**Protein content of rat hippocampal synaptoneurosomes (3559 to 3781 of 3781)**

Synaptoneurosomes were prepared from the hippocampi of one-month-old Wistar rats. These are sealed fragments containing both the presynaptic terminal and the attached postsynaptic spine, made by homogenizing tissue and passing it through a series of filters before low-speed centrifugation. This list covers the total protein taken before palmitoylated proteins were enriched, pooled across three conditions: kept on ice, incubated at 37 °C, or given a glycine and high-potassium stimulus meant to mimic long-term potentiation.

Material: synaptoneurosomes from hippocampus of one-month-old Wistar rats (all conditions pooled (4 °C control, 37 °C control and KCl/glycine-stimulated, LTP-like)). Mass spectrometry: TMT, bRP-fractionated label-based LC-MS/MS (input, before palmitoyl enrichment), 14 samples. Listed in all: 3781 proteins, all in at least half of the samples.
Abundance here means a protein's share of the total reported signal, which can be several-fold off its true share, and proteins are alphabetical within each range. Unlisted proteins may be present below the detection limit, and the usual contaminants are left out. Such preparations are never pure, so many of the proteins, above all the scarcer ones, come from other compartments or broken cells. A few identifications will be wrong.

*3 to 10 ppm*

| Gene | Accession | Description |
| --- | --- | --- |
| A0A0G2JZ56 | A0A0G2JZ56 |  |
| A0A0G2K9D7 | A0A0G2K9D7 |  |
| A0A0G2QC50 | A0A0G2QC50 |  |
| Aars2 | D3ZX08 | Alanine--tRNA ligase, mitochondrial |
| Abcb9 | Q9QYJ4 | ABC-type oligopeptide transporter ABCB9 |
| Abhd1 | Q5RK23 | Protein ABHD1 |
| Acbd6 | Q5RJK8 | Acyl-CoA-binding domain-containing protein 6 |
| Adcy3 | P21932 | Adenylate cyclase type 3 |
| Agrn | P25304 | Agrin |
| Akt1 | P47196 | RAC-alpha serine/threonine-protein kinase |
| Amer2 | A0A0G2JWK6 | APC membrane recruitment protein 2 |
| Amz2 | Q400C7 | Archaemetzincin-2 |
| Ankib1 | D4A731 | Ankyrin repeat and IBR domain-containing protein 1 |
| Ankrd34a | Q5BJT1 | Ankyrin repeat domain-containing protein 34A |
| Ano8 | A0A0G2K5K1 | Anoctamin |
| Araf | P14056 | Serine/threonine-protein kinase A-Raf |
| Arfip1 | Q9JHU5 | Arfaptin-1 |
| Arhgef1 | Q9Z1I6 | Rho guanine nucleotide exchange factor 1 |
| Arpin | D4A1B2 | Arpin |
| Asah2 | Q91XT9 | Neutral ceramidase |
| Atg13 | D3ZA45 | Autophagy-related protein 13 |
| Atg16l1 | D3ZFK6 | Autophagy-related protein 16-1 |
| B3gat1 | O35789 | Galactosylgalactosylxylosylprotein 3-beta-glucuronosyltransferase 1 |
| Babam1 | Q5XIJ6 | BRISC and BRCA1-A complex member 1 |
| Baz1b | G3V661 |  |
| Bcr | F1LXF1 | Breakpoint cluster region protein |
| Btf3 | Q5U3Y8 | Transcription factor BTF3 |
| C10h17orf75 | D3ZEJ9 | Similar to human chromosome 17 open reading frame 75 |
| Cacng3 | Q8VHX0 | Voltage-dependent calcium channel gamma-3 subunit |
| Ccar2 | F1LM55 | Cell cycle and apoptosis regulator 2 |
| Cdr2l | D4ABP3 | Cerebellar degeneration-related protein 2-like |
| Cfap20 | Q499T7 | Cilia- and flagella-associated protein 20 |
| Cit | E9PSL7 | Citron rho-interacting kinase |
| Clic1 | Q6MG61 | Chloride intracellular channel protein 1 |
| Clip3 | D4A507 | CAP-GLY domain containing linker protein 3 |
| Clpx | Q5U2U0 | ATP-dependent clpX-like chaperone, mitochondrial |
| Cnot1 | G3V7M0 | CCR4-NOT transcription complex, subunit 1 |
| Copz1 | D4A8T3 | Coatomer subunit zeta |
| Cpeb4 | D3ZKL3 | Cytoplasmic polyadenylation element binding protein 4 |
| Cracd | D4A5F4 | Capping protein inhibiting regulator of actin dynamics |
| Csnk1g1 | Q62761 | Casein kinase I isoform gamma-1 |
| Ctps2 | Q5U2N0 | CTP synthase 2 |
| Cybc1 | Q6AYA6 | Cytochrome b-245 chaperone 1 |
| Daam2 | A0A0G2K988 | Dishevelled associated activator of morphogenesis 2 |
| Dcx | Q9ESI7 | Neuronal migration protein doublecortin |
| Ddx21 | Q3B8Q1 | Nucleolar RNA helicase 2 |
| Derl1 | F7FNS3 |  |
| Dglucy | D4A9W3 | D-glutamate cyclase, mitochondrial |
| Dkc1 | P40615 | H/ACA ribonucleoprotein complex subunit DKC1 |
| Drg1 | Q5I0F0 | Developmentally-regulated GTP-binding protein 1 |
| Dscaml1 | D3ZPL7 | Cell adhesion molecule DSCAML1 |
| Efnb3 | G3V7D4 | Ephrin-B3 |
| Egfr | G3V6K6 | Receptor protein-tyrosine kinase |
| Elfn1 | D3ZZ44 | Extracellular leucine-rich repeat and fibronectin type III domain containing 1 |
| Epg5 | A0A0G2JZ84 | Ectopic P-granules 5 autophagy tethering factor |
| Fam136a | B0BN94 | Protein FAM136A |
| Fam171a1 | D4A7Y4 | Family with sequence similarity 171, member A1 |
| Fam177a1 | D3ZIM7 |  |
| Fam20b | D3ZUZ4 | FAM20B, glycosaminoglycan xylosylkinase |
| Farp2 | D3ZFK8 | FERM, ARHGEF and pleckstrin domain-containing protein 2 |
| Farsa | Q505J8 | Phenylalanine--tRNA ligase alpha subunit |
| Fdft1 | Q02769 | Squalene synthase |
| Fhit | Q9JIX3 | Bis(5'-adenosyl)-triphosphatase |
| G4 | Q6MG51 | Uncharacterized protein C6orf47 homolog |
| Gdpd5 | G3V9L7 | Glycerophosphodiester phosphodiesterase domain containing 5 |
| Get4 | F1LXF5 | Sad1 and UNC84 domain containing 1 |
| Gfod1 | D3ZR63 |  |
| Ggct | D3ZPV8 | gamma-glutamylcyclotransferase |
| Gss | P46413 | Glutathione synthetase |
| Gsta4 | P14942 | Glutathione S-transferase alpha-4 |
| Gys1 | A2RRU1 | Glycogen [starch] synthase, muscle |
| Hdac4 | Q99P99 | Histone deacetylase 4 |
| Hddc3 | D4A500 | Guanosine-3',5'-bis(diphosphate) 3'-pyrophosphohydrolase MESH1 |
| Hecw1 | F1M4Q8 | HECT-type E3 ubiquitin transferase |
| Hs1bp3 | D4A6D9 | HCLS1-binding protein 3 |
| Hscb | D3ZME7 | Iron-sulfur cluster co-chaperone protein HscB |
| Igf1r | P24062 | Insulin-like growth factor 1 receptor |
| Inpp5f | D3ZKG7 | Inositol polyphosphate-5-phosphatase F |
| Kctd5 | B5DEL1 | BTB/POZ domain-containing protein KCTD5 |
| Lpcat4 | D3ZR52 | Lysophosphatidylcholine acyltransferase 4 |
| Lrig1 | M0RB60 | Leucine-rich repeats and immunoglobulin-like domains 1 |
| Lrp4 | Q9QYP1 | Low-density lipoprotein receptor-related protein 4 |
| Lrrc8c | Q498T9 | Volume-regulated anion channel subunit LRRC8C |
| Lrsam1 | D3ZI42 | Leucine rich repeat and sterile alpha motif containing 1 |
| Lzts3 | Q8K1Q4 | Leucine zipper putative tumor suppressor 3 |
| M0R970 | M0R970 |  |
| Mindy2 | D3ZWA1 | Ubiquitin carboxyl-terminal hydrolase |
| Mob1a | Q3T1J9 | MOB kinase activator 1A |
| Moxd1 | G3V9S5 | Monooxygenase, DBH-like 1 |
| Mpp7 | Q5U2Y3 | MAGUK p55 subfamily member 7 |
| Mrpl17 | Q6PDW6 | Large ribosomal subunit protein bL17m |
| Mrpl24 | Q66H47 | Large ribosomal subunit protein uL24m |
| Mrpl38 | Q5PQN9 | Large ribosomal subunit protein mL38 |
| Mrps14 | B2RYT4 |  |
| Nck1 | A0A0G2JUA7 | NCK adaptor protein 1 |
| Nsmf | Q9EPI6 | NMDA receptor synaptonuclear signaling and neuronal migration factor |
| Ntmt1 | Q5BJX0 | N-terminal Xaa-Pro-Lys N-methyltransferase 1 |
| Nudt16 | G3V7P6 | U8 snoRNA-decapping enzyme |
| Nup155 | P37199 | Nuclear pore complex protein Nup155 |
| Osbpl11 | B5DF74 | Oxysterol-binding protein |
| Osbpl9 | F1LRE5 | Oxysterol-binding protein |
| Oscp1 | Q4QQS3 | Protein OSCP1 |
| Pals1 | B4F7E7 | Protein PALS1 |
| Pbdc1 | G3V6C3 | Polysaccharide biosynthesis domain containing 1 |
| Pcdh8 | D3ZE55 | Protocadherin-8 |
| Pdgfra | P20786 | Platelet-derived growth factor receptor alpha |
| Pex1 | D3ZZB2 | Peroxisomal ATPase PEX1 |
| Plekha5 | E9PTG5 | Pleckstrin homology domain containing A5 |
| Plrg1 | Q9WUC8 | Pleiotropic regulator 1 |
| Polr2c | Q5EB90 | DNA-directed RNA polymerase II subunit RPB3 |
| Pomk | Q4V8A9 | Protein O-mannose kinase |
| Ppp1r12c | A0A0G2K4R1 | Protein phosphatase 1 regulatory subunit |
| Ppp1r14c | Q8R4R9 | Protein phosphatase 1 regulatory subunit 14C |
| Ppp1r16b | D4AA72 | Protein phosphatase 1 regulatory inhibitor subunit 16B |
| Ppp1r1b | Q6J4I0 | Protein phosphatase 1 regulatory subunit 1B |
| Ppp1r3e | P0C7L8 | Protein phosphatase 1 regulatory subunit 3E |
| Ppp2r5b | Q80W83 | Serine/threonine-protein phosphatase 2A 56 kDa regulatory subunit beta isoform |
| Prcp | D4AA31 | Lysosomal Pro-X carboxypeptidase |
| Ptgr3 | D4A264 | 15-oxoprostaglandin 13-reductase |
| Ptpn12 | G3V7Q4 | Protein-tyrosine-phosphatase |
| Rabggtb | Q08603 | Geranylgeranyl transferase type-2 subunit beta |
| Ranbp9 | F1LVV3 | RAN binding protein 9 |
| Rftn1 | G3V7I2 | Raftlin lipid raft linker 1 |
| Rps6ka2 | F1M7N7 | Ribosomal protein S6 kinase |
| Rtca | Q68FS8 | RNA 3'-terminal phosphate cyclase |
| Rundc3b | Q3B7K9 | RUN domain-containing protein 3B |
| Sec23ip | G3V8Q8 | SEC23-interacting protein |
| Sec24b | D3ZW15 | SEC24 homolog B, COPII coat complex component |
| Set | Q63945 | Protein SET |
| Slc25a29 | Q5HZE0 | Mitochondrial basic amino acids transporter |
| Slc6a6 | P31643 | Sodium- and chloride-dependent taurine transporter |
| Smad4 | O70437 | Mothers against decapentaplegic homolog 4 |
| Smarca4 | Q8K1P7 | SWI/SNF-related matrix-associated actin-dependent regulator of chromatin subfamily A member 4 |
| Smc3 | P97690 | Structural maintenance of chromosomes protein 3 |
| Smpd2 | Q9ET64 | Sphingomyelin phosphodiesterase 2 |
| Snx15 | Q4V896 | Sorting nexin-15 |
| Sorbs2 | O35413 | Sorbin and SH3 domain-containing protein 2 |
| Spcs3 | Q568Z4 | Signal peptidase complex subunit 3 |
| Spock2 | A0A0G2K946 | SPARC/osteonectin, cwcv and kazal like domains proteoglycan 2 |
| Spon1 | P35446 | Spondin-1 |
| Sqor | B0BMT9 | Sulfide:quinone oxidoreductase, mitochondrial |
| Srrt | M0R7E6 |  |
| Syt13 | Q925B5 | Synaptotagmin-13 |
| Taok2 | Q9JLS3 | Serine/threonine-protein kinase TAO2 |
| Tbc1d1 | D4AC16 | TBC1 domain family member 1 |
| Tbcc | B2GUZ7 | Tubulin folding cofactor C |
| Timm10 | P62074 | Mitochondrial import inner membrane translocase subunit Tim10 |
| Tmem100 | Q569C0 | Transmembrane protein 100 |
| Tmem132a | Q80WF4 | Transmembrane protein 132A |
| Tmem143 | A0A0G2K513 | Transmembrane protein 143 |
| Tmem151a | M0RAG0 | Transmembrane protein 151A |
| Top1 | Q9WUL0 | DNA topoisomerase 1 |
| Tp53i11 | B3DMA0 | Tumor protein p53-inducible protein 11 |
| Trappc11 | D3ZHI8 | Trafficking protein particle complex subunit 11 |
| Ttc19 | D4A6D7 | Tetratricopeptide repeat protein 19, mitochondrial |
| Txndc9 | Q8K581 | Thioredoxin domain-containing protein 9 |
| Ube2q1 | B2GV55 | E2 ubiquitin-conjugating enzyme |
| Ubr3 | D4A7F0 | E3 ubiquitin-protein ligase |
| Unc5a | O08721 | Netrin receptor UNC5A |
| Urod | P32362 | Uroporphyrinogen decarboxylase |
| Usp31 | D3ZU27 | ubiquitinyl hydrolase 1 |
| Vamp4 | A0A096MJ99 | Vesicle-associated membrane protein 4 |
| Vash1 | D4AE85 | Vasohibin 1 |
| Vezt | Q5XI52 | Vezatin |
| Vps25 | P0C0A1 | Vacuolar protein-sorting-associated protein 25 |
| Vps37a | Q4V794 |  |
| Vps8 | D4A5F7 | VPS8 subunit of CORVET complex |
| Washc1 | B2RYF7 | WASH complex subunit 1 |
| Yars2 | Q5I0L3 | Tyrosine--tRNA ligase, mitochondrial |
| Yipf5 | Q5XID0 | Protein YIPF5 |
| Zfp326 | A0A0G2K9Y9 | DBIRD complex subunit ZNF326 |
| Zmynd8 | A8C4G9 | Spikar |

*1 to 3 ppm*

| Gene name | Protein id | Protein |
| --- | --- | --- |
| Agtpbp1 | G3V8G1 | Cytosolic carboxypeptidase 1 |
| Amot | A0A0G2JX94 | Angiomotin |
| Anxa1 | P07150 | Annexin A1 |
| Apba2 | O35431 | Amyloid-beta A4 precursor protein-binding family A member 2 |
| Brinp2 | Q8K1M8 | BMP/retinoic acid-inducible neural-specific protein 2 |
| Cacng2 | Q71RJ2 | Voltage-dependent calcium channel gamma-2 subunit |
| Caskin2 | D4A9T0 | Caskin-2 |
| Ccs | Q9JK72 | Copper chaperone for superoxide dismutase |
| Cerk | D3Z9Y3 | Ceramide kinase |
| Cntn6 | P97528 | Contactin-6 |
| Cog3 | Q5XHZ8 | Conserved oligomeric Golgi complex subunit 3 |
| Diaph1 | F1M775 | Protein diaphanous homolog 1 |
| Ears2 | M0RAI4 | Nondiscriminating glutamyl-tRNA synthetase EARS2, mitochondrial |
| Fam234a | Q5M7W6 | Protein FAM234A |
| Flnb | D4A8D5 | Filamin B |
| Herc4 | Q5PQN1 | Probable E3 ubiquitin-protein ligase HERC4 |
| Hmbs | P19356 | Porphobilinogen deaminase |
| Large1 | A0A0G2K618 | LARGE xylosyl- and glucuronyltransferase 1 |
| Lrfn3 | B0BNK7 | Leucine-rich repeat and fibronectin type-III domain-containing protein 3 |
| Lrp8 | D3ZE75 | LDL receptor related protein 8 |
| Lsm3 | D4A7U6 | U6 snRNA-associated Sm-like protein LSm3 |
| Mars2 | D4A9V7 | Methionine--tRNA ligase, mitochondrial |
| Mrpl19 | D4A4A9 | Large ribosomal subunit protein bL19m |
| Mrpl22 | P0C2C0 | Large ribosomal subunit protein uL22m |
| Mrpl55 | D3ZF99 | Mitochondrial ribosomal protein L55 |
| Nek7 | D3ZBE5 | Serine/threonine-protein kinase Nek7 |
| Ormdl3 | Q6QI25 | ORM1-like protein 3 |
| Pcdha4 | Q767I8 | Protocadherin alpha-4 |
| Polr2a | D4A5A6 | DNA-directed RNA polymerase |
| Prtfdc1 | B2RYS6 |  |
| Ptprt | F1LXJ9 | Protein-tyrosine-phosphatase |
| Rad23a | Q5XFX7 | UV excision repair protein RAD23 |
| Rasa1 | P50904 | Ras GTPase-activating protein 1 |
| Rdh13 | D3ZFR9 | NADP-retinol dehydrogenase |
| Sbf2 | B5DEJ9 | LOC691036 protein |
| Slc25a24 | B1WC67 | Mitochondrial adenyl nucleotide antiporter SLC25A24 |
| Snx18 | D3ZZ38 | Sorting nexin |
| Tmem160 | D3ZZU4 |  |
| Tpbg | Q5PQV5 | Trophoblast glycoprotein |
| Trim46 | A0A0G2JXN2 | Tripartite motif-containing protein 46 |
| Vac14 | Q80W92 | Protein VAC14 homolog |
| Wdr11 | D3Z9L5 | WD repeat domain 11 |
| Zfp780b | D3ZA43 | Zinc finger protein 780B |

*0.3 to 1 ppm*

| Gene | Accession | Protein name |
| --- | --- | --- |
| Aatk | D4ABZ3 | non-specific serine/threonine protein kinase |
| Abca3 | A0A0G2K1Q8 | Phospholipid-transporting ATPase ABCA3 |
| Arid1a | D4A3E3 | AT-rich interaction domain 1A |
| Ndfip2 | F1M1W4 | Nedd4 family interacting protein 2 |
| Ptgs2 | P35355 | Prostaglandin G/H synthase 2 |
| Rbsn | D3ZL11 | Rabenosyn, RAB effector |
| Vps41 | D3ZVH6 | Vacuolar protein sorting-associated protein 41 homolog |

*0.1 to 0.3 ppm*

| Symbol | Accession | Protein name |
| --- | --- | --- |
| Fam13c | F1LUC1 | Family with sequence similarity 13, member C |